Tb927.8.3470 Vesicle transport v-SNARE protein N-terminus, putative, Trypanosoma brucei

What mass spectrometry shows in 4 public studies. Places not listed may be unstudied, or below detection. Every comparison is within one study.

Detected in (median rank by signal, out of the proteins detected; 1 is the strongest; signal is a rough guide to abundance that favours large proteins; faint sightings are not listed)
- cultured cells [#1200 of 3600 (3 studies, 1100 to 2500)]
- bloodstream form [#1400 of 3900 (1 study)]

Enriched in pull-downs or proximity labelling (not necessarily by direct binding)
- CARP3-BirA* proximity labelling vs control, in streptavidin pull-downs from Trypanosoma brucei bloodstream forms: quantified only in CARP3-BirA* (n=3)